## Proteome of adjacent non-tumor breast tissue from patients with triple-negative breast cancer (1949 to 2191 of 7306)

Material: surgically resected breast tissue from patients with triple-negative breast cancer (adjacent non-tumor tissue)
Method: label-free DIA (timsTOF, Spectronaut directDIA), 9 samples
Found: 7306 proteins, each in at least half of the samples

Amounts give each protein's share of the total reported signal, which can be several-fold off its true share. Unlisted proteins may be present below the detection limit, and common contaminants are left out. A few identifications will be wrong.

Rank	Id	Protein name	Abundance (ppm)
1949	NDUFB6	NADH dehydrogenase [ubiquinone] 1 beta subcomplex subunit 6	49
1950	DKFZp686G11190	Uncharacterized protein DKFZp686G11190	49
1951	A0A7S5BYJ8	IGH c671_heavy_IGHV3-30_IGHD5-12_IGHJ6	49
1952	KIAA1881	Perilipin-4	49
1953	A0A5C2GX22	IG c1196_light_IGKV1D-39_IGKJ1	49
1954	TGFB1I1	Transforming growth factor beta-1-induced transcript 1 protein	49
1955	PCCA	Propionyl-CoA carboxylase alpha chain, mitochondrial	49
1956	LYVE1	Lymphatic vessel endothelial hyaluronic acid receptor 1	49
1957	A0A5C2G719	IGL c234_light_IGKV3D-20_IGKJ1	48
1958	GLB1	Beta-galactosidase	48
1959	PGM5	Phosphoglucomutase-like protein 5	48
1960	CD209	CD209 antigen	48
1961	APPL1	DCC-interacting protein 13-alpha	48
1962	ATP6V1H	V-type proton ATPase subunit H	48
1963	COPS6	COP9 signalosome complex subunit 6	48
1964	YAP1	Transcriptional coactivator YAP1	48
1965	A0A5C2GAW3	IGH c453_heavy__IGHV3-11_IGHD4-17_IGHJ3	48
1966	CPS1	Carbamoyl-phosphate synthase [ammonia], mitochondrial	48
1967	ARHGEF7	Rho guanine nucleotide exchange factor 7	48
1968	A0A5C2FWT9	IGL c580_light_IGKV4-1_IGKJ1	48
1969	RPL10	Ribosomal protein L10	48
1970	PPME1	Protein phosphatase methylesterase 1	48
1971	A0A7S5EYI7	IGH c3198_heavy_IGHV3-23_IGHD5-24_IGHJ2	48
1972	A0A5C2GT47	IG c517_light_IGKV3-15_IGKJ1	48
1973	PRKCD	Protein kinase C delta type	48
1974	GFPT1	Glutamine--fructose-6-phosphate aminotransferase [isomerizing] 1	48
1975	HABP2	Factor VII-activating protease	48
1976	PRRC1	Protein PRRC1	48
1977	NIPSNAP2	Protein NipSnap homolog 2	48
1978	TOP1	DNA topoisomerase 1	48
1979	DPM1	Dolichol-phosphate mannosyltransferase subunit 1	47
1980	ARL1	ADP-ribosylation factor-like protein 1	47
1981	SORBS2	Sorbin and SH3 domain containing 2	47
1982	A0A5C2FWI6	IGL c1014_light_IGKV3-15_IGKJ3	47
1983	LETM1	Mitochondrial proton/calcium exchanger protein	47
1984	OSTC	Oligosaccharyltransferase complex subunit OSTC	47
1985	HAAO	3-hydroxyanthranilate 3,4-dioxygenase	47
1986	SEC61B	Protein transport protein Sec61 subunit beta	47
1987	A8K8U2	Sorting nexin-19	47
1988	TSG101	Tumor susceptibility gene 101 protein	47
1989	A0A5C2FXC1	IGL c830_light_IGLV3-9_IGLJ2	47
1990	A0A5C2GPX1	IG c754_heavy_IGHV3-23_IGHD1-26_IGHJ4	47
1991	MAP1S	Microtubule-associated protein 1S	47
1992	TXNRD1	Thioredoxin reductase 1, cytoplasmic	47
1993	ATP6V1G1	V-type proton ATPase subunit G 1	47
1994	UBE2M	NEDD8-conjugating enzyme Ubc12	47
1995	UGT1A1	UDP-glucuronosyltransferase 1A1	47
1996	C4BPB	C4b-binding protein beta chain	47
1997	A0A5C2G1W4	IGL c2540_light_IGKV3-20_IGKJ1	47
1998	PSMD4	26S proteasome non-ATPase regulatory subunit 4	47
1999	MYG1	MYG1 exonuclease	47
2000	RDX	Radixin	47
2001	A0A5C2G700	IGL c3477_light_IGLV2-14_IGLJ2	47
2002	A0A0A1HAV9	Ras-related protein Rab-4	47
2003	NDUFA2	NADH dehydrogenase [ubiquinone] 1 alpha subcomplex subunit 2	47
2004	BLMH	Bleomycin hydrolase	47
2005	TMED4	Transmembrane emp24 domain-containing protein 4	47
2006	HLA-DRB1	HLA class II histocompatibility antigen, DRB1 beta chain	47
2007	ANP32B	Acidic leucine-rich nuclear phosphoprotein 32 family member B	47
2008	DAG1	Dystroglycan 1	47
2009	ARFIP1	Arfaptin-1	47
2010	ACTL6A	Actin-like protein 6A	46
2011	JUP	Junction plakoglobin	46
2012	TP53I3	Quinone oxidoreductase PIG3	46
2013	STUB1	E3 ubiquitin-protein ligase CHIP	46
2014	TECR	Very-long-chain enoyl-CoA reductase	46
2015	SPON1	Spondin-1	46
2016	MANF	Mesencephalic astrocyte-derived neurotrophic factor	46
2017	RPS11	Small ribosomal subunit protein uS17	46
2018	LNPEP	Leucyl-cystinyl aminopeptidase	46
2019	RHOG	Rho-related GTP-binding protein RhoG	46
2020	SCRN1	Secernin-1	46
2021	A0A5C2FYN5	IGL c2081_light_IGKV1-17_IGKJ1	46
2022	CRIP1	Cysteine-rich protein 1	46
2023	A0A5C2GG58	IG c1098_heavy_IGHV3-49_IGHD3-3_IGHJ6	46
2024	A0A7S5C0A6	IGH c1527_heavy_IGHV3-33_IGHD6-25_IGHJ6	46
2025	TNKS1BP1	182 kDa tankyrase-1-binding protein	46
2026	DARS2	Aspartate--tRNA ligase, mitochondrial	46
2027	NDUFS5	NADH dehydrogenase [ubiquinone] iron-sulfur protein 5	46
2028	CPXM1	Probable carboxypeptidase X1	46
2029	HACD3	Very-long-chain (3R)-3-hydroxyacyl-CoA dehydratase 3	46
2030	A0A5C2FTW7	IGL c14_light_IGKV1-5_IGKJ5	46
2031	COQ8A	Atypical kinase COQ8A, mitochondrial	46
2032	CHP1	Calcineurin B homologous protein 1	46
2033	A0A5C2FYH6	IGL c2011_light_IGKV1D-33_IGKJ4	46
2034	IST1	IST1 homolog	46
2035	A0A5C2GMD4	IG c3_heavy_IGHV3-48_IGHD3-16_IGHJ4	46
2036	ATAD3A	ATPase family AAA domain-containing protein 3A	46
2037	SNX12	Sorting nexin-12	46
2038	LSM8	U6 snRNA-associated Sm-like protein LSm8	46
2039	AHSA1	Activator of 90 kDa heat shock protein ATPase homolog 1	46
2040	IFIT5	Interferon-induced protein with tetratricopeptide repeats 5	46
2041	A0A5C2GQ84	IG c1556_heavy_IGHV3-48_IGHD6-19_IGHJ6	46
2042	UBA6	Ubiquitin-like modifier-activating enzyme 6	45
2043	CAB39	Calcium-binding protein 39	45
2044	SLU7	Pre-mRNA-splicing factor SLU7	45
2045	HM13	Signal peptide peptidase	45
2046	GPS1	COP9 signalosome complex subunit 1	45
2047	BORCS5	BLOC-1-related complex subunit 5	45
2048	AGPAT2	1-acyl-sn-glycerol-3-phosphate acyltransferase beta	45
2049	SF3B6	Splicing factor 3B subunit 6	45
2050	A0A5C2GSJ9	IG c769_heavy_IGHV3-23_IGHD6-19_IGHJ3	45
2051	DHRS1	Dehydrogenase/reductase SDR family member 1	45
2052	TFRC	Transferrin receptor protein 1	45
2053	ZNF148	Zinc finger protein 148	45
2054	NUCB2	Nucleobindin-2	45
2055	CD93	Complement component C1q receptor	45
2056	CA4	Carbonic anhydrase 4	45
2057	UCHL5	Ubiquitin carboxyl-terminal hydrolase isozyme L5	45
2058	NIBAN1	Protein Niban 1	45
2059	RBP7	Retinoid-binding protein 7	45
2060	CCDC22	Coiled-coil domain-containing protein 22	45
2061	PON2	Paraoxonase	45
2062	PTGR2	Prostaglandin reductase 2	45
2063	KIAA1217	Sickle tail protein homolog	45
2064	DPYD	Dihydropyrimidine dehydrogenase [NADP(+)]	45
2065	TMEM33	Transmembrane protein 33	44
2066	RAB21	Ras-related protein Rab-21	44
2067	STRAP	Serine-threonine kinase receptor-associated protein	44
2068	GYG2	Glycogenin-2	44
2069	DPYSL4	Dihydropyrimidinase-related protein 4	44
2070	DNM1	Dynamin-1	44
2071	NFIX	Nuclear factor 1 X-type	44
2072	NQO1	NAD(P)H dehydrogenase [quinone] 1	44
2073	CYC1	Cytochrome c1, heme protein, mitochondrial	44
2074	NCSTN	Nicastrin	44
2075	COPS8	COP9 signalosome complex subunit 8	44
2076	A2MYC8	IGL c1318_light_IGLV9-49_IGLJ3	44
2077	PRMT5	Protein arginine N-methyltransferase 5	44
2078	UQCRQ	Cytochrome b-c1 complex subunit 8	44
2079	PRMT1	Protein arginine N-methyltransferase 1	44
2080	E5KLM1	Dynamin-like GTPase OPA1, mitochondrial	44
2081	ARL3	ADP-ribosylation factor-like protein 3	44
2082	LMCD1	LIM and cysteine-rich domains protein 1	44
2083	NDUFS7	NADH dehydrogenase [ubiquinone] iron-sulfur protein 7, mitochondrial	44
2084	HECTD4	HECT domain E3 ubiquitin protein ligase 4	44
2085	USP9X	ubiquitinyl hydrolase 1	44
2086	STAT5B	Signal transducer and activator of transcription 5B	44
2087	FDPS	Farnesyl pyrophosphate synthase	44
2088	MBP	Myelin basic protein	44
2089	hCG_2043426	RNA helicase	44
2090	BAG3	BAG family molecular chaperone regulator 3	44
2091	TSTD1	Thiosulfate:glutathione sulfurtransferase	44
2092	ANP32E	Acidic leucine-rich nuclear phosphoprotein 32 family member E	44
2093	B4DUV1	Fibulin-1	43
2094	PTER	N-acetyltaurine hydrolase	43
2095	A0A5C2GCV9	IGL c561_light_IGLV1-44_IGLJ3	43
2096	A0A5C2FW10	IGL c1201_light_IGKV1D-39_IGKJ5	43
2097	RMDN1	Regulator of microtubule dynamics protein 1	43
2098	A0A5C2GTP5	IG c1229_heavy_IGHV3-21_IGHD6-19_IGHJ6	43
2099	UFD1	Ubiquitin recognition factor in ER-associated degradation protein 1	43
2100	PABPC4	Polyadenylate-binding protein 4	43
2101	MX1	Interferon-induced GTP-binding protein Mx1	43
2102	RPL32	Large ribosomal subunit protein eL32	43
2103	AIMP2	Aminoacyl tRNA synthase complex-interacting multifunctional protein 2	43
2104	RAB3D	Ras-related protein Rab-3D	43
2105	CILP	Cartilage intermediate layer protein 1	43
2106	A0A5C2GH60	IG c544_heavy_IGHV3-7_IGHD3-3_IGHJ3	43
2107	CUL5	Cullin-5	43
2108	CTSC	Dipeptidyl peptidase 1	43
2109	CST3	Cystatin-C	43
2110	SPCS3	Signal peptidase complex subunit 3	43
2111	SRC	Proto-oncogene tyrosine-protein kinase Src	43
2112	CLIC2	Chloride intracellular channel protein 2	43
2113	TK2	Thymidine kinase 2, mitochondrial	43
2114	CPN1	Carboxypeptidase N catalytic chain	43
2115	TRIM25	E3 ubiquitin/ISG15 ligase TRIM25	43
2116	RBP1	Retinol-binding protein 1	43
2117	GPLD1	Phosphatidylinositol-glycan-specific phospholipase D	43
2118	A0A5C2GNC4	IG c742_light_IGKV1-5_IGKJ1	43
2119	TRAP1	Heat shock protein 75 kDa, mitochondrial	43
2120	RAD50	DNA repair protein RAD50	43
2121	DNAJA2	DnaJ homolog subfamily A member 2	43
2122	EIF2S3	Eukaryotic translation initiation factor 2 subunit 3	43
2123	A0A5C2GQE2	IG c1338_heavy_IGHV5-51_IGHD4-17_IGHJ4	43
2124	A0A5C2GRK2	IG c7_light_IGKV3-20_IGKJ5	43
2125	A0A5C2GFQ6	IG c672_heavy_IGHV3-15_IGHD6-6_IGHJ4	43
2126	BZW2	eIF5-mimic protein 1	43
2127	RPL38	Large ribosomal subunit protein eL38	42
2128	NIPSNAP3A	Protein NipSnap homolog 3A	42
2129	ACOT9	Acyl-coenzyme A thioesterase 9, mitochondrial	42
2130	PPM1F	Protein phosphatase 1F	42
2131	HEL-S-307	Epididymis secretory protein Li 307	42
2132	COMMD10	COMM domain-containing protein 10	42
2133	AIDA	Axin interactor, dorsalization-associated protein	42
2134	ACADL	Long-chain specific acyl-CoA dehydrogenase, mitochondrial	42
2135	LAMTOR1	Ragulator complex protein LAMTOR1	42
2136	TMX4	Thioredoxin-related transmembrane protein 4	42
2137	NEK9	Serine/threonine-protein kinase Nek9	42
2138	OSTF1	Osteoclast-stimulating factor 1	42
2139	LAMA2	Laminin subunit alpha-2	42
2140	CBX5	Chromobox protein homolog 5	42
2141	RMDN3	Regulator of microtubule dynamics protein 3	42
2142	CNTN1	Contactin-1	42
2143	PALM2AKAP2	PALM2-AKAP2 fusion protein	42
2144	NPTN	Neuroplastin	42
2145	MRGPRF	Mas-related G-protein coupled receptor member F	42
2146	PUF60	Poly(U)-binding-splicing factor PUF60	42
2147	MAN2B1	Lysosomal alpha-mannosidase	42
2148	EML4	Echinoderm microtubule-associated protein-like 4	42
2149	SMARCC2	SWI/SNF complex subunit SMARCC2	42
2150	DES	Desmin	42
2151	HDLBP	Vigilin	42
2152	CYGB	Cytoglobin	42
2153	ACSL3	Fatty acid CoA ligase Acsl3	42
2154	COX6B1	Cytochrome c oxidase subunit 6B1	42
2155	TJP1	Tight junction protein 1	42
2156	WASF2	Actin-binding protein WASF2	41
2157	SF3A3	Splicing factor 3A subunit 3	41
2158	SLC25A20	Mitochondrial carnitine/acylcarnitine carrier protein	41
2159	A0A7S5BYJ0	IGH c606_heavy_IGHV3-53_IGHD6-19_IGHJ4	41
2160	GRPEL1	GrpE protein homolog 1, mitochondrial	41
2161	ACACA	Acetyl-CoA carboxylase 1	41
2162	RRAGC	Ras-related GTP-binding protein C	41
2163	TAX1BP3	Tax1-binding protein 3	41
2164	A0A5C2GHJ9	IG c706_heavy_IGHV4-34_IGHD2-21_IGHJ4	41
2165	EXOC4	Exocyst complex component Sec8	41
2166	A0A5C2GLY3	IG c366_heavy_IGHV3-7_IGHD1-26_IGHJ4	41
2167	STAT3	Signal transducer and activator of transcription 3	41
2168	HSD17B8	(3R)-3-hydroxyacyl-CoA dehydrogenase	41
2169	CYB5R1	NADH-cytochrome b5 reductase 1	41
2170	FKBP3	Peptidyl-prolyl cis-trans isomerase FKBP3	41
2171	TOMM40	Mitochondrial import receptor subunit TOM40 homolog	41
2172	GLUL	Glutamine synthetase	41
2173	HPR	Haptoglobin-related protein	41
2174	CSK	Tyrosine-protein kinase CSK	41
2175	BCKDHB	2-oxoisovalerate dehydrogenase subunit beta, mitochondrial	41
2176	PACSIN2	Protein kinase C and casein kinase substrate in neurons protein 2	41
2177	GYS2	Glycogen [starch] synthase, liver	41
2178	DNAJC3	DnaJ homolog subfamily C member 3	41
2179	A0A5C2FXJ6	IGL c335_light_IGKV3-20_IGKJ2	41
2180	AAMDC	Mth938 domain-containing protein	41
2181	EIF4B	Eukaryotic translation initiation factor 4B	41
2182	ADSL	Adenylosuccinate lyase	41
2183	SNRPA1	U2 small nuclear ribonucleoprotein A'	41
2184	FAHD1	Oxaloacetate tautomerase FAHD1, mitochondrial	41
2185	UBE2V2	Ubiquitin-conjugating enzyme E2 variant 2	41
2186	SLC3A2	Amino acid transporter heavy chain SLC3A2	41
2187	HTRA2	Serine protease HTRA2, mitochondrial	41
2188	ADPRS	ADP-ribosylhydrolase ARH3	41
2189	SEPTIN10	Septin-10	41
2190	PALS2	Protein PALS2	41
2191	ENAH	Protein enabled homolog	41